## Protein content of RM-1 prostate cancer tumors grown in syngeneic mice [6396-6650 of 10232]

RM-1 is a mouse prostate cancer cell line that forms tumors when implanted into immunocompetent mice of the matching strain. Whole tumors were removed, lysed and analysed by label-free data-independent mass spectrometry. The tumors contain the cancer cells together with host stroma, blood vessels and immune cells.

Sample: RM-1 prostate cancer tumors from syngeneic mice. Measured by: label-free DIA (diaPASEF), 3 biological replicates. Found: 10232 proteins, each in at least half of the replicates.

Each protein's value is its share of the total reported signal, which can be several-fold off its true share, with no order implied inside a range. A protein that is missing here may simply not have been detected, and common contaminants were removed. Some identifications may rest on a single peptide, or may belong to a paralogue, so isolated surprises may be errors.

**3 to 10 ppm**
  Abcb11 (Bile salt export pump)
  Abcc3 (ATP-binding cassette sub-family C member 3)
  Abhd11 (sn-1-specific diacylglycerol lipase ABHD11)
  Abhd4 ((Lyso)-N-acylphosphatidylethanolamine lipase)
  Adgrg3 (Adhesion G protein-coupled receptor G3)
  Afm (Afamin)
  Ahdc1 (Transcription factor Gibbin)
  Ak6 (Adenylate kinase isoenzyme 6)
  Ambra1 (Activating molecule in BECN1-regulated autophagy protein 1)
  Ammecr1 (Nuclear protein AMMECR1)
  Ap5z1 (AP-5 complex subunit zeta-1)
  Apod (Apolipoprotein D)
  Arhgap22 (Rho GTPase-activating protein 22)
  Arhgef10 (Rho guanine nucleotide exchange factor 10)
  Arhgef5 (Rho guanine nucleotide exchange factor 5)
  Atp5mc2 (ATP synthase F(0) complex subunit C2, mitochondrial)
  Atp8a1 (Phospholipid-transporting ATPase IA)
  Atxn1l (Ataxin-1-like)
  Bbs7 (BBSome complex member BBS7)
  Bex6 (Protein BEX6)
  Bin3 (Bridging integrator 3)
  Bloc1s3 (Biogenesis of lysosome-related organelles complex 1 subunit 3)
  Bmpr2 (Bone morphogenetic protein receptor type-2)
  Borcs6 (BLOC-1-related complex subunit 6)
  Bscl2 (Seipin)
  C1qtnf6 (Complement C1q tumor necrosis factor-related protein 6)
  C1s1 (Complement C1s-1 subcomponent)
  Camsap1 (Calmodulin-regulated spectrin-associated protein 1)
  Capn7 (Calpain-7)
  Cars2 (Probable cysteine--tRNA ligase, mitochondrial)
  Cavin2 (Caveolae-associated protein 2)
  Ccnl2 (Cyclin-L2)
  Cdan1 (Codanin-1)
  Cdc42ep4 (Cdc42 effector protein 4)
  Cdh2 (Cadherin-2)
  Celf2 (CUGBP Elav-like family member 2)
  Cenpb (Major centromere autoantigen B)
  Cep128 (Centrosomal protein of 128 kDa)
  Cep250 (Centrosome-associated protein CEP250)
  Cgrrf1 (Cell growth regulator with RING finger domain protein 1)
  Chpt1 (Cholinephosphotransferase 1)
  Chst11 (Carbohydrate sulfotransferase 11)
  Chsy1 (Chondroitin sulfate synthase 1)
  Clec12a (C-type lectin domain family 12 member A)
  Crtc3 (CREB-regulated transcription coactivator 3)
  Cspg4 (Chondroitin sulfate proteoglycan 4)
  Cstf2t (Cleavage stimulation factor subunit 2 tau variant)
  Ctdspl (CTD small phosphatase-like protein)
  Ctif (CBP80/20-dependent translation initiation factor)
  Cx3cl1 (Fractalkine)
  Cyp7b1 (Cytochrome P450 7B1)
  Dap (Death-associated protein 1)
  Ddhd2 (Triacylglycerol hydrolase DDHD2)
  Dennd1a (DENN domain-containing protein 1A)
  Dnah8 (Dynein axonemal heavy chain 8)
  Dusp12 (Dual specificity protein phosphatase 12)
  Dyrk1a (Dual specificity tyrosine-phosphorylation-regulated kinase 1A)
  Ehbp1 (EH domain-binding protein 1)
  Eif4e3 (Eukaryotic translation initiation factor 4E type 3)
  Eif4enif1 (Eukaryotic translation initiation factor 4E transporter)
  Enpp7 (Ectonucleotide pyrophosphatase/phosphodiesterase family member 7)
  Entpd4 (Ectonucleoside triphosphate diphosphohydrolase 4)
  Ephb4 (Ephrin type-B receptor 4)
  Ess2 (Splicing factor ESS-2 homolog)
  Fam118a (Protein FAM118A)
  Fam120b (Constitutive coactivator of peroxisome proliferator-activated receptor gamma)
  Fam168a (Protein FAM168A)
  Fanci (Fanconi anemia group I protein homolog)
  Fbxl6 (F-box/LRR-repeat protein 6)
  Fbxo11 (F-box only protein 11)
  Fbxo5 (F-box only protein 5)
  Fcsk (L-fucose kinase)
  Fdx2 (Ferredoxin-2, mitochondrial)
  Fem1b (Protein fem-1 homolog B)
  Fgf1 (Fibroblast growth factor 1)
  Fgfr1 (Fibroblast growth factor receptor 1)
  Fggy (FGGY carbohydrate kinase domain-containing protein)
  Foxj3 (Forkhead box protein J3)
  Fra10ac1 (Protein FRA10AC1 homolog)
  Fsaf1 (40S small subunit processome assembly factor 1)
  Fuca1 (Tissue alpha-L-fucosidase)
  Galnt10 (Polypeptide N-acetylgalactosaminyltransferase 10)
  Gatad1 (GATA zinc finger domain-containing protein 1)
  Gemin6 (Gem-associated protein 6)
  Gemin8 (Gem-associated protein 8)
  Gid4 (Glucose-induced degradation protein 4 homolog)
  Gpn1 (GPN-loop GTPase 1)
  Gskip (GSK3B-interacting protein)
  Gtf2h5 (General transcription factor IIH subunit 5)
  Gzmd (Granzyme D)
  Hacl1 (2-hydroxyacyl-CoA lyase 1)
  Haus7 (HAUS augmin-like complex subunit 7)
  Hic1 (Hypermethylated in cancer 1 protein)
  Hint3 (Adenosine 5'-monophosphoramidase HINT3)
  Homer3 (Homer protein homolog 3)
  Hsd3b7 (3 beta-hydroxysteroid dehydrogenase type 7)
  Hspa1l (Heat shock 70 kDa protein 1-like)
  Ibtk (Inhibitor of Bruton tyrosine kinase)
  Ift140 (Intraflagellar transport protein 140 homolog)
  Il13ra1 (Interleukin-13 receptor subunit alpha-1)
  Il17rd (Interleukin-17 receptor D)
  Ing2 (Inhibitor of growth protein 2)
  Inpp5b (Type II inositol 1,4,5-trisphosphate 5-phosphatase)
  Jchain (Immunoglobulin J chain)
  Kbtbd11 (Kelch repeat and BTB domain-containing protein 11)
  Klhl11 (Kelch-like protein 11)
  Kptn (KICSTOR complex protein kaptin)
  Kxd1 (KxDL motif-containing protein 1)
  L3mbtl3 (Lethal(3)malignant brain tumor-like protein 3)
  Lama3 (Laminin subunit alpha-3)
  Lbp (Lipopolysaccharide-binding protein)
  Ldb1 (LIM domain-binding protein 1)
  Lgalsl (Galectin-related protein)
  Lilrb4a (Leukocyte immunoglobulin-like receptor subfamily B member 4A)
  Limk2 (LIM domain kinase 2)
  Lkaaear1 (Protein LKAAEAR1)
  Lrrc14 (Leucine-rich repeat-containing protein 14)
  Lsm11 (U7 snRNA-associated Sm-like protein LSm11)
  Map3k6 (Mitogen-activated protein kinase kinase kinase 6)
  Map7d3 (MAP7 domain-containing protein 3)
  Mapre3 (Microtubule-associated protein RP/EB family member 3)
  Mcts2 (Malignant T-cell-amplified sequence 2)
  Med13 (Mediator of RNA polymerase II transcription subunit 13)
  Meis1 (Homeobox protein Meis1)
  Mest (Mesoderm-specific transcript protein)
  Mettl5 (rRNA N(6)-adenosine-methyltransferase METTL5)
  Mical2 ([F-actin]-monooxygenase MICAL2)
  Micall1 (MICAL-like protein 1)
  Mis18bp1 (Mis18-binding protein 1)
  Mkrn1 (E3 ubiquitin-protein ligase makorin-1)
  Mmd (Monocyte to macrophage differentiation factor)
  Mon1b (Vacuolar fusion protein MON1 homolog B)
  Mppe1 (Metallophosphoesterase 1)
  Mrfap1 (MORF4 family-associated protein 1)
  Mxra8 (Matrix remodeling-associated protein 8)
  Ncapd3 (Condensin-2 complex subunit D3)
  Ndc80 (Kinetochore protein NDC80 homolog)
  Nipsnap1 (Protein NipSnap homolog 1)
  Nkiras2 (NF-kappa-B inhibitor-interacting Ras-like protein 2)
  Nr2f2 (COUP transcription factor 2)
  Nrbf2 (Nuclear receptor-binding factor 2)
  Nrp1 (Neuropilin-1)
  Nsun6 (tRNA (cytosine(72)-C(5))-methyltransferase NSUN6)
  Nudt16 (U8 snoRNA-decapping enzyme)
  Ogfod1 (Prolyl 3-hydroxylase OGFOD1)
  Orai2 (Protein orai-2)
  Osgepl1 (tRNA N6-adenosine threonylcarbamoyltransferase, mitochondrial)
  Osmr (Oncostatin-M-specific receptor subunit beta)
  Ostm1 (Osteopetrosis-associated transmembrane protein 1)
  P2rx7 (P2X purinoceptor 7)
  P2ry2 (P2Y purinoceptor 2)
  Pcdhga4 (Protocadherin gamma-A4)
  Pcgf2 (Polycomb group RING finger protein 2)
  Pcnp (PEST proteolytic signal-containing nuclear protein)
  Pdcd2l (Programmed cell death protein 2-like)
  Pex12 (Peroxisome assembly protein 12)
  Pex26 (Peroxisome assembly protein 26)
  Pex6 (Peroxisomal ATPase PEX6)
  Pgap3 (GPI-specific phospholipase A2-like PGAP3)
  Phaf1 (Phagosome assembly factor 1)
  Phf1 (PHD finger protein 1)
  Phf12 (PHD finger protein 12)
  Phyh (Phytanoyl-CoA dioxygenase, peroxisomal)
  Pigh (Phosphatidylinositol N-acetylglucosaminyltransferase subunit H)
  Plcl2 (Inactive phospholipase C-like protein 2)
  Plekhm2 (Pleckstrin homology domain-containing family M member 2)
  Plpp2 (Phospholipid phosphatase 2)
  Pnisr (Arginine/serine-rich protein PNISR)
  Pomp (Proteasome maturation protein)
  Ppp1r37 (Protein phosphatase 1 regulatory subunit 37)
  Prdm10 (PR domain zinc finger protein 10)
  Prkrip1 (PRKR-interacting protein 1)
  Pros1 (Vitamin K-dependent protein S)
  Proser1 (Proline and serine-rich protein 1)
  Ptpn21 (Tyrosine-protein phosphatase non-receptor type 21)
  Ptprs (Receptor-type tyrosine-protein phosphatase S)
  Pygl (Glycogen phosphorylase, liver form)
  Rab20 (Ras-related protein Rab-20)
  Racgap1 (Rac GTPase-activating protein 1)
  Rad52 (DNA repair protein RAD52 homolog)
  Rhod (Rho-related GTP-binding protein RhoD)
  Rlig1 (RNA ligase 1)
  Rnf170 (E3 ubiquitin-protein ligase RNF170)
  Rnf185 (E3 ubiquitin-protein ligase RNF185)
  Rpusd2 (Pseudouridylate synthase RPUSD2)
  Samsn1 (SAM domain-containing protein SAMSN-1)
  Selenoo (Protein adenylyltransferase SelO, mitochondrial)
  Sema4b (Semaphorin-4B)
  Sft2d3 (Vesicle transport protein SFT2C)
  Sfxn5 (Sideroflexin-5)
  Sgce (Epsilon-sarcoglycan)
  Sh3bp2 (SH3 domain-binding protein 2)
  Shtn1 (Shootin-1)
  Sinhcaf (SIN3-HDAC complex-associated factor)
  Sirt6 (NAD-dependent protein deacylase sirtuin-6)
  Slc25a14 (Brain mitochondrial carrier protein 1)
  Slc25a28 (Mitoferrin-2)
  Slc5a3 (Sodium/myo-inositol cotransporter)
  Slc7a6 (Y+L amino acid transporter 2)
  Slx1b (Structure-specific endonuclease subunit SLX1)
  Smad5 (Mothers against decapentaplegic homolog 5)
  Smap1 (Stromal membrane-associated protein 1)
  Smim29 (Small integral membrane protein 29)
  Smyd3 (Histone-lysine N-methyltransferase SMYD3)
  Snrk (SNF-related serine/threonine-protein kinase)
  Snx16 (Sorting nexin-16)
  Spg11 (Spatacsin)
  Spry2 (Protein sprouty homolog 2)
  St14 (Suppressor of tumorigenicity 14 protein homolog)
  Steap3 (Metalloreductase STEAP3)
  Strada (STE20-related kinase adapter protein alpha)
  Stx11 (Syntaxin-11)
  Sufu (Suppressor of fused homolog)
  Synj2 (Synaptojanin-2)
  Sytl1 (Synaptotagmin-like protein 1)
  Tcf25 (Ribosome quality control complex subunit TCF25)
  Tcf4 (Transcription factor 4)
  Terf2ip (Telomeric repeat-binding factor 2-interacting protein 1)
  Tgfbr2 (TGF-beta receptor type-2)
  Thap11 (THAP domain-containing protein 11)
  Thg1l (Probable tRNA(His) guanylyltransferase)
  Thsd1 (Thrombospondin type-1 domain-containing protein 1)
  Tm7sf3 (Transmembrane 7 superfamily member 3)
  Tmem222 (Transmembrane protein 222)
  Tnfaip2 (Tumor necrosis factor alpha-induced protein 2)
  Tnni2 (Troponin I, fast skeletal muscle)
  Tnrc6a (Trinucleotide repeat-containing gene 6A protein)
  Tonsl (Tonsoku-like protein)
  Topors (E3 ubiquitin-protein ligase Topors)
  Traf1 (TNF receptor-associated factor 1)
  Trpv2 (Transient receptor potential cation channel subfamily V member 2)
  Tsc2 (Tuberin)
  Tsen15 (tRNA-splicing endonuclease subunit Sen15)
  Ttc21b (Tetratricopeptide repeat protein 21B)
  Ttc5 (Tetratricopeptide repeat protein 5)
  Ttf1 (Transcription termination factor 1)
  Tubb3 (Tubulin beta-3 chain)
  Ubap1 (Ubiquitin-associated protein 1)
  Uqcc5 (Ubiquinol-cytochrome c reductase complex assembly factor 5)
  Vangl1 (Vang-like protein 1)
  Vill (Villin-like protein)
  Wdr37 (WD repeat-containing protein 37)
  Wdr47 (WD repeat-containing protein 47)
  Wdr90 (WD repeat-containing protein 90)
  Yipf1 (Protein YIPF1)
  Ythdc2 (3'-5' RNA helicase YTHDC2)
  Zbtb32 (Zinc finger and BTB domain-containing protein 32)
  Zcchc2 (Zinc finger CCHC domain-containing protein 2)
  Zeb2 (Zinc finger E-box-binding homeobox 2)
  Zfyve16 (Zinc finger FYVE domain-containing protein 16)
  Zfyve19 (Abscission/NoCut checkpoint regulator)
  Znf431 (Zinc finger protein 431)
  Znf507 (Zinc finger protein 507)
  Znf511 (Zinc finger protein 511)
  Zwilch (Protein zwilch homolog)